# Proteins in serum-free conditioned medium of human HaCaT keratinocytes (rows 1–323 of 1294)

HaCaT keratinocytes were washed free of serum and cultured in serum-free medium with only vehicle. The medium was then collected and its proteins analysed, capturing what the cells secrete, shed or release.

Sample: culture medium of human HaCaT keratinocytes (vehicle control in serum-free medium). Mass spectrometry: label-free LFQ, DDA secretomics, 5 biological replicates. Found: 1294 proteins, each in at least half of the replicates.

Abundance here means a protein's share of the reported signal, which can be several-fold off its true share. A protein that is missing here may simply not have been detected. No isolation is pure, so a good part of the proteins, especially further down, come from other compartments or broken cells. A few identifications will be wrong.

- Histone H4 (H4C1)  27000 ppm, known location: nucleus and chromosome
- Gelsolin (GSN)  22000 ppm, known location: cytoplasm and cytoskeleton
- Insulin-like growth factor-binding protein 3 (IGFBP3)  21000 ppm, known location: secreted and nucleus
- Desmocollin-3 (DSC3)  17000 ppm, known location: cell membrane and cell junction
- Insulin-like growth factor-binding protein 6 (IGFBP6)  15000 ppm, known location: secreted
- Alpha-enolase (ENO1)  13000 ppm, known location: cytoplasm and cell membrane
- Extracellular matrix protein 1 (ECM1)  13000 ppm, known location: secreted and extracellular space
- Clusterin (CLU)  13000 ppm, known location: secreted and cytoplasm
- Prelamin-A/C (LMNA)  13000 ppm, known location: nucleus and nucleoplasm
- Peptidyl-prolyl cis-trans isomerase A (PPIA)  13000 ppm, known location: cytoplasm and secreted
- Heat shock cognate 71 kDa protein (HSPA8)  12000 ppm, known location: cytoplasm and melanosome
- Beta-2-microglobulin (B2M)  12000 ppm, known location: secreted and cell surface
- Keratin, type II cytoskeletal 5 (KRT5)  12000 ppm, known location: cytoplasm
- Histone H2B type 1-M (H2BC14/H2BC15/H2BC9/…)  12000 ppm, known location: nucleus and chromosome
- Kallikrein-10 (KLK10)  12000 ppm, known location: secreted
- Actin, cytoplasmic 1 (ACTB/ACTG1)  11000 ppm, known location: cytoplasm and cytoskeleton
- Agrin (AGRN)  10000 ppm, known location: secreted and extracellular space
- Keratin, type I cytoskeletal 14 (KRT14)  10000 ppm, known location: cytoplasm and nucleus
- Thrombospondin-1 (THBS1)  9100 ppm, known location: secreted and cell surface
- Neuroblast differentiation-associated protein AHNAK (AHNAK)  9100 ppm, known location: nucleus
- Histone H2A type 1-J (H2AC14/H2AC12/H2AC11)  9000 ppm, known location: nucleus and chromosome
- Fructose-bisphosphate aldolase A (ALDOA)  9000 ppm, known location: cytoplasm and myofibril
- 14-3-3 protein sigma (SFN)  8700 ppm, known location: cytoplasm and nucleus
- Triosephosphate isomerase (TPI1)  8400 ppm, known location: cytoplasm
- Cathepsin D (CTSD)  8300 ppm, known location: lysosome and melanosome
- Annexin A2 (ANXA2/ANXA2P2)  7800 ppm, known location: secreted and extracellular space
- Annexin A1 (ANXA1)  7700 ppm, known location: nucleus and cytoplasm
- Myosin-9 (MYH9)  7300 ppm, known location: cytoplasm and cytoskeleton
- Histone H3.2 (H3C15/H3-3A/H3C1/…)  7300 ppm, known location: nucleus and chromosome
- Laminin subunit gamma-2 (LAMC2)  6800 ppm, known location: secreted and extracellular space
- Pyruvate kinase PKM (PKM)  6600 ppm, known location: cytoplasm and nucleus
- Heat shock protein HSP 90-alpha (HSP90AA1)  6500 ppm, known location: nucleus and cytoplasm
- Transforming growth factor-beta-induced protein ig-h3 (TGFBI)  6300 ppm, known location: secreted and extracellular space
- Histone H1.3 (H1-3)  6300 ppm, known location: nucleus and chromosome
- Serpin B5 (SERPINB5)  5900 ppm, known location: secreted and extracellular space
- Proprotein convertase subtilisin/kexin type 9 (PCSK9)  5900 ppm, known location: cytoplasm and secreted
- Keratin, type I cytoskeletal 19 (KRT19)  5800 ppm
- 14-3-3 protein zeta/delta (YWHAZ)  5700 ppm, known location: cytoplasm and melanosome
- Matrix-remodeling-associated protein 5 (MXRA5)  5700 ppm, known location: secreted
- Laminin subunit alpha-3 (LAMA3)  5700 ppm, known location: secreted and extracellular space
- Thioredoxin (TXN)  5600 ppm, known location: nucleus and cytoplasm
- Calsyntenin-1 (CLSTN1)  5500 ppm, known location: postsynaptic cell membrane and endoplasmic reticulum
- Keratin, type II cytoskeletal 6A (KRT6A)  5400 ppm
- CD44 antigen (CD44)  5400 ppm, known location: cell membrane and cell projection
- Nucleolin (NCL)  5300 ppm, known location: nucleus and nucleolus
- Collagenase 3 (MMP13)  5300 ppm, known location: secreted and extracellular space
- Profilin-1 (PFN1)  5100 ppm, known location: cytoplasm and cytoskeleton
- Peroxiredoxin-1 (PRDX1)  5100 ppm, known location: cytoplasm and melanosome
- Cystatin-C (CST3)  4800 ppm, known location: secreted
- Keratin, type I cytoskeletal 13 (KRT13)  4800 ppm
- Thymosin beta-4 (TMSB4X)  4800 ppm, known location: cytoplasm and cytoskeleton
- Cofilin-1 (CFL1)  4700 ppm, known location: nucleus and cytoplasm
- Laminin subunit beta-3 (LAMB3)  4700 ppm, known location: secreted and extracellular space
- Laminin subunit gamma-1 (LAMC1)  4600 ppm, known location: secreted and extracellular space
- Phosphoglycerate kinase 1 (PGK1)  4600 ppm, known location: cytoplasm and cytosol
- High mobility group protein B1 (HMGB1)  4600 ppm, known location: nucleus and chromosome
- Alpha-actinin-4 (ACTN4)  4600 ppm, known location: nucleus and cytoplasm
- Carbonic anhydrase 2 (CA2)  4600 ppm, known location: cytoplasm and cell membrane
- Tumor-associated calcium signal transducer 2 (TACSTD2)  4400 ppm, known location: membrane
- Putative elongation factor 1-alpha-like 3 (EEF1A1P5/EEF1A1/EEF1A2)  4400 ppm, known location: cytoplasm
- Tropomyosin alpha-4 chain (TPM4)  4300 ppm, known location: cytoplasm and cytoskeleton
- Kallikrein-5 (KLK5)  4200 ppm, known location: secreted
- Glypican-1 (GPC1)  4100 ppm, known location: cell membrane and endosome
- Superoxide dismutase [Cu-Zn] (SOD1)  4100 ppm, known location: cytoplasm and nucleus
- Ezrin (EZR)  4000 ppm, known location: apical cell membrane and cell projection
- NPC intracellular cholesterol transporter 2 (NPC2)  4000 ppm, known location: secreted and endoplasmic reticulum
- Desmocollin-2 (DSC2)  3800 ppm, known location: cell membrane and cell junction
- EGF-containing fibulin-like extracellular matrix protein 1 (EFEMP1)  3600 ppm, known location: secreted and extracellular space
- Glyceraldehyde-3-phosphate dehydrogenase (GAPDH)  3600 ppm, known location: cytoplasm and cytosol
- Heat shock 70 kDa protein 1B (HSPA1B/HSPA1A)  3500 ppm, known location: cytoplasm and cytoskeleton
- Heterogeneous nuclear ribonucleoproteins A2/B1 (HNRNPA2B1)  3500 ppm, known location: nucleus and nucleoplasm
- Urokinase-type plasminogen activator (PLAU)  3500 ppm, known location: secreted
- Kunitz-type protease inhibitor 1 (SPINT1)  3400 ppm, known location: secreted and cytoplasm
- Endoplasmic reticulum chaperone BiP (HSPA5)  3400 ppm, known location: endoplasmic reticulum and melanosome
- Protein disulfide-isomerase A3 (PDIA3)  3300 ppm, known location: endoplasmic reticulum and melanosome
- CD166 antigen (ALCAM)  3300 ppm, known location: cell membrane and cell projection
- Heat shock protein beta-1 (HSPB1)  3300 ppm, known location: cytoplasm and nucleus
- Insulin-like growth factor-binding protein 7 (IGFBP7)  3200 ppm, known location: secreted
- Filamin-B (FLNB)  3200 ppm, known location: cytoplasm and cell cortex
- Laminin subunit alpha-5 (LAMA5)  3200 ppm, known location: secreted and extracellular space
- Coiled-coil domain-containing protein 80 (CCDC80)  3100 ppm, known location: secreted and extracellular space
- Nucleobindin-1 (NUCB1)  3100 ppm, known location: Golgi and cytoplasm
- Matrilin-2 (MATN2)  3000 ppm, known location: secreted
- Secreted Ly-6/uPAR domain-containing protein 2 (SLURP2)  2900 ppm, known location: secreted
- L-lactate dehydrogenase A chain (LDHA)  2900 ppm, known location: cytoplasm
- Cathepsin B (CTSB)  2900 ppm, known location: lysosome and melanosome
- Nucleoside diphosphate kinase B (NME2/NME2P1)  2900 ppm, known location: cytoplasm and cell projection
- Phosphoglycerate mutase 1 (PGAM1)  2700 ppm
- Basement membrane-specific heparan sulfate proteoglycan core protein (HSPG2)  2600 ppm, known location: secreted and extracellular space
- Protein SET (SET/SETSIP)  2600 ppm, known location: cytoplasm and cytosol
- Glutathione S-transferase P (GSTP1)  2600 ppm, known location: cytoplasm and mitochondrion
- Transketolase (TKT)  2600 ppm
- Keratin, type II cytoskeletal 7 (KRT7)  2500 ppm, known location: cytoplasm
- 14-3-3 protein beta/alpha (YWHAB)  2500 ppm, known location: cytoplasm and melanosome
- Amyloid-beta precursor protein (APP)  2500 ppm, known location: cell membrane and membrane
- Metalloproteinase inhibitor 1 (TIMP1)  2500 ppm, known location: secreted
- 10 kDa heat shock protein, mitochondrial (HSPE1)  2500 ppm, known location: mitochondrion
- Desmoglein-3 (DSG3)  2500 ppm, known location: cell membrane and cell junction
- Integral membrane protein 2B (ITM2B)  2500 ppm, known location: Golgi and cell membrane
- Laminin subunit beta-2 (LAMB2)  2500 ppm, known location: secreted and extracellular space
- Small ribosomal subunit protein eS12 (RPS12)  2500 ppm, known location: cytoplasm and nucleus
- Nucleophosmin (NPM1)  2500 ppm, known location: nucleus and nucleolus
- Fibroblast growth factor-binding protein 1 (FGFBP1)  2400 ppm, known location: secreted and extracellular space
- Filamin-A (FLNA)  2400 ppm, known location: cytoplasm and cell cortex
- Malate dehydrogenase, mitochondrial (MDH2)  2400 ppm, known location: mitochondrion
- Heat shock protein HSP 90-beta (HSP90AB1)  2400 ppm, known location: cytoplasm and melanosome
- Keratin, type II cytoskeletal 1 (KRT1)  2400 ppm, known location: cell membrane and cytoplasm
- Cathepsin L2 (CTSV)  2400 ppm, known location: lysosome
- Phosphatidylethanolamine-binding protein 1 (PEBP1)  2200 ppm, known location: cytoplasm
- Complement C3 (C3)  2200 ppm, known location: secreted and cell surface
- Histone H1.5 (H1-5)  2200 ppm, known location: nucleus and chromosome
- Large ribosomal subunit protein P2 (RPLP2)  2200 ppm
- PDZ and LIM domain protein 1 (PDLIM1)  2200 ppm, known location: cytoplasm and cytoskeleton
- Thymosin beta-10 (TMSB10)  2200 ppm, known location: cytoplasm and cytoskeleton
- 60 kDa heat shock protein, mitochondrial (HSPD1)  2100 ppm, known location: mitochondrion
- Large ribosomal subunit protein uL18 (RPL5)  2100 ppm, known location: cytoplasm and nucleus
- 14-3-3 protein epsilon (YWHAE)  2100 ppm, known location: nucleus and cytoplasm
- Involucrin (IVL)  2100 ppm, known location: cytoplasm
- Prosaposin (PSAP)  2000 ppm, known location: lysosome and secreted
- Moesin (MSN)  2000 ppm, known location: cell membrane and cytoplasm
- Elongation factor 2 (EEF2)  2000 ppm, known location: cytoplasm and nucleus
- Tropomyosin alpha-3 chain (TPM3)  1900 ppm, known location: cytoplasm and cytoskeleton
- Macrophage migration inhibitory factor (MIF)  1900 ppm, known location: secreted and cytoplasm
- Stress-induced-phosphoprotein 1 (STIP1)  1900 ppm, known location: cytoplasm and nucleus
- Tubulin beta-4B chain (TUBB4B)  1800 ppm, known location: cytoplasm and cytoskeleton
- Small ribosomal subunit protein eS8 (RPS8)  1800 ppm, known location: cytoplasm and membrane
- Midkine (MDK)  1800 ppm, known location: secreted
- Disintegrin and metalloproteinase domain-containing protein 10 (ADAM10)  1800 ppm, known location: cell membrane and Golgi
- Malate dehydrogenase, cytoplasmic (MDH1)  1800 ppm, known location: cytoplasm and cytosol
- Keratin, type II cytoskeletal 8 (KRT8)  1700 ppm, known location: cytoplasm and nucleus
- Desmoglein-2 (DSG2)  1700 ppm, known location: cell membrane and cell junction
- Large ribosomal subunit protein uL1 (RPL10A)  1700 ppm, known location: cytoplasm
- Hepatoma-derived growth factor (HDGF)  1600 ppm, known location: nucleus and cytoplasm
- Ephrin-A1 (EFNA1)  1600 ppm, known location: cell membrane and secreted
- Thioredoxin domain-containing protein 17 (TXNDC17)  1500 ppm, known location: cytoplasm
- 72 kDa type IV collagenase (MMP2)  1500 ppm, known location: secreted and extracellular space
- Small ribosomal subunit protein eS1 (RPS3A)  1500 ppm, known location: cytoplasm and nucleus
- Protein S100-A2 (S100A2)  1500 ppm
- Cadherin-1 (CDH1)  1500 ppm, known location: cell junction and adherens junction
- Large ribosomal subunit protein uL4 (RPL4)  1500 ppm, known location: cytoplasm
- Galectin-3-binding protein (LGALS3BP)  1500 ppm, known location: secreted and extracellular space
- Ubiquitin-ribosomal protein eS31 fusion protein (RPS27A/UBA52/UBB/…)  1500 ppm, known location: cytoplasm and nucleus
- Eukaryotic translation initiation factor 5A-1 (EIF5A/EIF5A2/EIF5AL1)  1400 ppm, known location: cytoplasm and nucleus
- Glucose-6-phosphate isomerase (GPI)  1400 ppm, known location: cytoplasm and secreted
- Amyloid beta precursor like protein 2 (APLP2)  1400 ppm, known location: cell membrane and nucleus
- Fibulin-1 (FBLN1)  1400 ppm, known location: secreted and extracellular space
- Heterogeneous nuclear ribonucleoprotein U (HNRNPU)  1400 ppm, known location: nucleus and chromosome
- Progranulin (GRN)  1400 ppm, known location: secreted and lysosome
- Tubulointerstitial nephritis antigen-like (TINAGL1)  1400 ppm, known location: secreted
- Argininosuccinate synthase (ASS1)  1400 ppm, known location: cytoplasm and cytosol
- Peptidyl-prolyl cis-trans isomerase B (PPIB)  1400 ppm, known location: virion and endoplasmic reticulum
- Pro-cathepsin H (CTSH)  1400 ppm, known location: lysosome
- Transitional endoplasmic reticulum ATPase (VCP)  1300 ppm, known location: cytoplasm and cytosol
- Proteasome subunit alpha type-1 (PSMA1)  1300 ppm, known location: cytoplasm and nucleus
- Heterogeneous nuclear ribonucleoprotein A1 (HNRNPA1/HNRNPA1L2)  1300 ppm, known location: nucleus and cytoplasm
- Large ribosomal subunit protein eL8 (RPL7A)  1300 ppm, known location: cytoplasm
- Proteasome subunit alpha type-7 (PSMA7)  1300 ppm, known location: cytoplasm and nucleus
- Syndecan-4 (SDC4)  1300 ppm, known location: membrane and secreted
- Adipogenesis regulatory factor (ADIRF)  1300 ppm, known location: nucleus
- Plectin (PLEC)  1300 ppm, known location: cytoplasm and cytoskeleton
- Heat shock 70 kDa protein 4 (HSPA4)  1300 ppm, known location: cytoplasm
- Plasminogen activator inhibitor 2 (SERPINB2)  1300 ppm, known location: cytoplasm and secreted
- Rho GDP-dissociation inhibitor 1 (ARHGDIA)  1300 ppm, known location: cytoplasm
- Dystroglycan 1 (DAG1)  1300 ppm, known location: secreted and extracellular space
- Proteasome subunit alpha type-6 (PSMA6)  1200 ppm, known location: cytoplasm and nucleus
- Large ribosomal subunit protein uL11 (RPL12)  1200 ppm, known location: cytoplasm
- Rab GDP dissociation inhibitor beta (GDI2)  1200 ppm, known location: cytoplasm and membrane
- Collagen alpha-1(XII) chain (COL12A1)  1100 ppm, known location: secreted and extracellular space
- Elongation factor 1-beta (EEF1B2)  1100 ppm
- Desmoglein-4 (DSG4)  1100 ppm, known location: cell membrane and cell junction
- Actin, alpha skeletal muscle (ACTA1/ACTC1/ACTG2/…)  1100 ppm, known location: cytoplasm and cytoskeleton
- Small ribosomal subunit protein eS6 (RPS6)  1100 ppm, known location: cytoplasm and nucleus
- Creatine kinase U-type, mitochondrial (CKMT1A)  1100 ppm, known location: mitochondrion
- Myosin light polypeptide 6 (MYL6)  1100 ppm
- Large ribosomal subunit protein eL27 (RPL27)  1100 ppm, known location: cytoplasm and cytosol
- Keratin, type I cytoskeletal 15 (KRT15)  1100 ppm
- Acyl-CoA-binding protein (DBI)  1100 ppm, known location: endoplasmic reticulum and Golgi
- Histone H2B type 2-E (H2BC21/H2BC3/H2BC17)  1100 ppm, known location: nucleus and chromosome
- Protocadherin Fat 2 (FAT2)  1100 ppm, known location: cell membrane and cell junction
- Keratin, type II cytoskeletal 4 (KRT4)  1100 ppm
- 45 kDa calcium-binding protein (SDF4)  1100 ppm, known location: Golgi and cytoplasm
- Antileukoproteinase (SLPI)  1100 ppm, known location: secreted
- Transgelin-2 (TAGLN2)  1000 ppm
- Parkinson disease protein 7 (PARK7)  1000 ppm, known location: cell membrane and cytoplasm
- Small ribosomal subunit protein uS10 (RPS20)  1000 ppm, known location: cytoplasm
- Desmoplakin (DSP)  1000 ppm, known location: cell junction and desmosome
- Caveolae-associated protein 1 (CAVIN1)  1000 ppm, known location: membrane and caveola
- Heterogeneous nuclear ribonucleoprotein D0 (HNRNPD)  1000 ppm, known location: nucleus and cytoplasm
- Bone morphogenetic protein 1 (BMP1)  1000 ppm, known location: Golgi and secreted
- Dickkopf-related protein 1 (DKK1)  1000 ppm, known location: secreted
- Transaldolase (TALDO1)  1000 ppm, known location: nucleus and cytoplasm
- Large ribosomal subunit protein uL2 (RPL8)  980 ppm, known location: cytoplasm
- Large ribosomal subunit protein eL24 (RPL24)  980 ppm, known location: cytoplasm
- Acidic leucine-rich nuclear phosphoprotein 32 family member A (ANP32A)  970 ppm, known location: nucleus and cytoplasm
- High mobility group protein HMG-I/HMG-Y (HMGA1)  970 ppm, known location: nucleus and chromosome
- Heterogeneous nuclear ribonucleoproteins C1/C2 (HNRNPC/HNRNPCL1/HNRNPCL2/…)  960 ppm, known location: nucleus
- Epithelial cell adhesion molecule (EPCAM)  960 ppm, known location: lateral cell membrane and cell junction
- Large ribosomal subunit protein eL32 (RPL32)  950 ppm, known location: cytoplasm
- CD109 antigen (CD109)  950 ppm, known location: cell membrane
- Large ribosomal subunit protein uL22 (RPL17)  950 ppm, known location: cytoplasm
- Large ribosomal subunit protein eL13 (RPL13)  940 ppm, known location: cytoplasm
- Kallikrein-8 (KLK8)  940 ppm, known location: secreted and cytoplasm
- Calreticulin (CALR)  940 ppm, known location: endoplasmic reticulum and cytoplasm
- Keratin, type I cytoskeletal 17 (KRT17)  940 ppm, known location: cytoplasm
- Kallikrein-11 (KLK11)  900 ppm, known location: secreted and Golgi
- Small ribosomal subunit protein eS25 (RPS25)  890 ppm, known location: cytoplasm
- Large ribosomal subunit protein eL6 (RPL6)  890 ppm, known location: cytoplasm and cytosol
- UV excision repair protein RAD23 homolog B (RAD23B)  890 ppm, known location: nucleus and cytoplasm
- Small ribosomal subunit protein uS17 (RPS11)  890 ppm, known location: cytoplasm and nucleus
- Heat shock protein 105 kDa (HSPH1)  890 ppm, known location: cytoplasm
- Ephrin-B1 (EFNB1)  880 ppm, known location: cell membrane and membrane raft
- Epidermal growth factor receptor (EGFR)  860 ppm, known location: cell membrane and endoplasmic reticulum
- Spondin-2 (SPON2)  860 ppm, known location: secreted and extracellular space
- Large ribosomal subunit protein eL30 (RPL30)  860 ppm, known location: cytoplasm
- Alpha-actinin-1 (ACTN1)  840 ppm, known location: cytoplasm and cytoskeleton
- Junctional adhesion molecule A (F11R)  840 ppm, known location: cell junction and tight junction
- Lamin-B1 (LMNB1)  840 ppm, known location: nucleus
- Interleukin enhancer-binding factor 3 (ILF3)  840 ppm, known location: nucleus and nucleolus
- Receptor-type tyrosine-protein phosphatase S (PTPRS)  830 ppm, known location: cell membrane and cell projection
- Elafin (PI3)  820 ppm, known location: secreted
- Small ribosomal subunit protein uS11 (RPS14)  820 ppm, known location: cytoplasm and nucleus
- Plastin-3 (PLS3)  820 ppm, known location: cytoplasm
- Cadherin-13 (CDH13)  820 ppm, known location: cell membrane and cytoplasm
- RNA-binding motif protein, X chromosome (RBMX)  820 ppm, known location: nucleus
- Large ribosomal subunit protein eL19 (RPL19)  820 ppm, known location: cytoplasm
- Large ribosomal subunit protein eL21 (RPL21)  810 ppm, known location: cytoplasm and cytosol
- Proteasome activator complex subunit 1 (PSME1)  810 ppm
- Tubulin-specific chaperone A (TBCA)  800 ppm, known location: cytoplasm and cytoskeleton
- Histone H1.4 (H1-4)  800 ppm, known location: nucleus and chromosome
- Interstitial collagenase (MMP1)  790 ppm, known location: secreted and extracellular space
- Calpastatin (CAST)  770 ppm
- Small ribosomal subunit protein eS21 (RPS21)  760 ppm, known location: cytoplasm and cytosol
- LIM and SH3 domain protein 1 (LASP1)  750 ppm, known location: cytoplasm and cell cortex
- Small ribosomal subunit protein uS9 (RPS16)  750 ppm, known location: cytoplasm and nucleus
- Integrin alpha-6 (ITGA6)  750 ppm, known location: cell membrane
- Peptidyl-prolyl cis-trans isomerase FKBP1A (FKBP1A)  740 ppm, known location: cytoplasm and cytosol
- Matrix metalloproteinase-14 (MMP14)  740 ppm, known location: cell membrane and melanosome
- Cadherin-3 (CDH3)  740 ppm, known location: cell membrane
- Elongation factor 1-delta (EEF1D)  740 ppm, known location: nucleus
- Small ribosomal subunit protein eS19 (RPS19)  730 ppm, known location: cytoplasm and nucleus
- Polyadenylate-binding protein 1 (PABPC1)  730 ppm, known location: cytoplasm and stress granule
- Heterogeneous nuclear ribonucleoprotein M (HNRNPM)  720 ppm, known location: nucleus and nucleolus
- Catenin alpha-1 (CTNNA1)  720 ppm, known location: cytoplasm and cytoskeleton
- Elongation factor 1-gamma (EEF1G)  720 ppm
- Serpin B13 (SERPINB13)  710 ppm, known location: cytoplasm
- Small nuclear ribonucleoprotein Sm D2 (SNRPD2)  710 ppm, known location: cytoplasm and cytosol
- CCN family member 3 (CCN3)  710 ppm, known location: secreted and cytoplasm
- Protein S100-A11 (S100A11)  700 ppm, known location: cytoplasm and nucleus
- Keratin, type I cytoskeletal 18 (KRT18)  700 ppm, known location: nucleus and cytoplasm
- Cystatin-B (CSTB)  680 ppm, known location: cytoplasm and nucleus
- Ribonuclease 4 (RNASE4)  680 ppm, known location: secreted
- Large ribosomal subunit protein eL18 (RPL18)  680 ppm, known location: cytoplasm and cytosol
- Histone H1.2 (H1-2)  670 ppm, known location: nucleus and chromosome
- Keratin, type I cytoskeletal 9 (KRT9)  670 ppm
- Large ribosomal subunit protein eL20 (RPL18A)  670 ppm, known location: cytoplasm
- Fascin (FSCN1)  670 ppm, known location: cytoplasm and cytosol
- Spectrin alpha chain, non-erythrocytic 1 (SPTAN1)  670 ppm, known location: cytoplasm and cytoskeleton
- Histone H3-7 (H3-7)  650 ppm, known location: nucleus and chromosome
- Heterogeneous nuclear ribonucleoprotein D-like (HNRNPDL)  650 ppm, known location: nucleus and cytoplasm
- Proteasome subunit beta type-1 (PSMB1)  650 ppm, known location: cytoplasm and nucleus
- Cathepsin Z (CTSZ)  640 ppm, known location: lysosome
- Small ribosomal subunit protein uS5 (RPS2)  620 ppm, known location: cytoplasm and nucleus
- Kallikrein-7 (KLK7)  620 ppm, known location: secreted
- Tubulin alpha-1B chain (TUBA1B/TUBA1A/TUBA1C/…)  620 ppm, known location: cytoplasm and cytoskeleton
- Mucin-16 (MUC16)  620 ppm, known location: cell membrane and secreted
- Cysteine-rich protein 1 (CRIP1)  620 ppm
- 14-3-3 protein theta (YWHAQ)  610 ppm, known location: cytoplasm
- Small nuclear ribonucleoprotein Sm D3 (SNRPD3)  610 ppm, known location: cytoplasm and cytosol
- SH3 domain-binding glutamic acid-rich-like protein 3 (SH3BGRL3)  610 ppm, known location: cytoplasm and cytosol
- Kinectin (KTN1)  610 ppm, known location: endoplasmic reticulum
- Large ribosomal subunit protein uL3 (RPL3)  610 ppm, known location: nucleus and nucleolus
- High mobility group protein B2 (HMGB2)  600 ppm, known location: nucleus and chromosome
- Small nuclear ribonucleoprotein-associated protein N (SNRPN/SNRPB)  600 ppm, known location: nucleus
- Ran-specific GTPase-activating protein (RANBP1)  600 ppm
- Adenylate kinase 2, mitochondrial (AK2)  600 ppm, known location: mitochondrion
- Heterogeneous nuclear ribonucleoprotein K (HNRNPK)  590 ppm, known location: cytoplasm and nucleus
- Nectin-1 (NECTIN1)  590 ppm, known location: cell membrane and cell junction
- Proprotein convertase subtilisin/kexin type 5 (PCSK5)  590 ppm, known location: secreted and endomembrane system
- 14-3-3 protein gamma (YWHAG)  580 ppm, known location: cytoplasm and cytosol
- Keratin, type I cytoskeletal 10 (KRT10)  580 ppm, known location: secreted and extracellular space
- Small ribosomal subunit protein eS4, X isoform (RPS4X)  570 ppm, known location: cytoplasm and nucleus
- Enhancer of rudimentary homolog (ERH)  570 ppm, known location: nucleus
- Protocadherin-1 (PCDH1)  560 ppm, known location: cell junction and cell membrane
- Large ribosomal subunit protein uL15 (RPL27A)  560 ppm, known location: cytoplasm
- Plexin-B2 (PLXNB2)  550 ppm, known location: cell membrane
- Sulfhydryl oxidase 1 (QSOX1)  550 ppm, known location: Golgi and secreted
- Tumor necrosis factor receptor superfamily member 12A (TNFRSF12A)  550 ppm, known location: membrane
- Cellular retinoic acid-binding protein 2 (CRABP2)  550 ppm, known location: cytoplasm and endoplasmic reticulum
- Large ribosomal subunit protein uL16 (RPL10)  550 ppm, known location: cytoplasm
- Deoxyuridine 5'-triphosphate nucleotidohydrolase, mitochondrial (DUT)  550 ppm, known location: nucleus and mitochondrion
- Heterogeneous nuclear ribonucleoprotein A3 (HNRNPA3)  550 ppm, known location: nucleus
- Amino acid transporter heavy chain SLC3A2 (SLC3A2)  550 ppm, known location: apical cell membrane and cell membrane
- Small ribosomal subunit protein uS13 (RPS18)  550 ppm, known location: cytoplasm
- Protein disulfide-isomerase (P4HB)  540 ppm, known location: endoplasmic reticulum and melanosome
- Small ribosomal subunit protein uS12 (RPS23)  540 ppm, known location: cytoplasm and cytosol
- GTP-binding nuclear protein Ran (RAN)  540 ppm, known location: nucleus and cytoplasm
- Epithelial discoidin domain-containing receptor 1 (DDR1)  540 ppm, known location: cell membrane and secreted
- CD9 antigen (CD9)  530 ppm, known location: cell membrane and membrane
- Translationally-controlled tumor protein (TPT1)  530 ppm, known location: cytoplasm
- Follistatin (FST)  530 ppm, known location: secreted and nucleus
- Far upstream element-binding protein 2 (KHSRP)  530 ppm, known location: nucleus and cytoplasm
- Pro-adrenomedullin (ADM)  530 ppm, known location: secreted
- Jupiter microtubule associated homolog 1 (JPT1)  530 ppm, known location: nucleus and cytoplasm
- Myosin-14 (MYH14)  520 ppm
- Phosphoserine aminotransferase (PSAT1)  520 ppm
- X-ray repair cross-complementing protein 6 (XRCC6)  520 ppm, known location: nucleus and chromosome
- Far upstream element-binding protein 1 (FUBP1)  520 ppm, known location: nucleus
- Protein S100-A7 (S100A7)  520 ppm, known location: cytoplasm and secreted
- Hsc70-interacting protein (ST13/ST13P5/ST13P4)  510 ppm, known location: cytoplasm
- Small ribosomal subunit protein eS27 (RPS27/RPS27L)  510 ppm, known location: cytoplasm and nucleus
- Ras GTPase-activating protein-binding protein 1 (G3BP1)  500 ppm, known location: cytoplasm and cytosol
- Endoplasmin (HSP90B1)  500 ppm, known location: endoplasmic reticulum and sarcoplasmic reticulum lumen
- Peroxiredoxin-5, mitochondrial (PRDX5)  500 ppm, known location: mitochondrion and cytoplasm
- EGF-like repeat and discoidin I-like domain-containing protein 3 (EDIL3)  500 ppm, known location: secreted
- Na(+)/H(+) exchange regulatory cofactor NHE-RF1 (NHERF1)  500 ppm, known location: cytoplasm and apical cell membrane
- Vinculin (VCL)  500 ppm, known location: cell membrane and cell junction
- Growth arrest-specific protein 6 (GAS6)  500 ppm, known location: secreted
- Peroxiredoxin-6 (PRDX6)  500 ppm, known location: cytoplasm and lysosome
- Small ribosomal subunit protein uS15 (RPS13)  500 ppm, known location: cytoplasm and nucleus
- Core histone macro-H2A.1 (MACROH2A1)  500 ppm, known location: nucleus and chromosome
- Protein S100-A16 (S100A16)  500 ppm, known location: nucleus and nucleolus
- Peptidyl-prolyl cis-trans isomerase FKBP3 (FKBP3)  490 ppm, known location: nucleus
- Lipolysis-stimulated lipoprotein receptor (LSR)  490 ppm, known location: cell membrane and cell junction

Secreted and matrix proteins rank highly. These include IGFBP3 and IGFBP6, gelsolin, clusterin, ECM1, agrin, thrombospondin-1, laminin-332 chains, TGFBI, kallikrein-10 and MMP13. Abundant intracellular proteins such as histones, lamin A/C, keratins and glycolytic enzymes sit alongside them, which is typical of conditioned media that receive material from dying or lysed cells.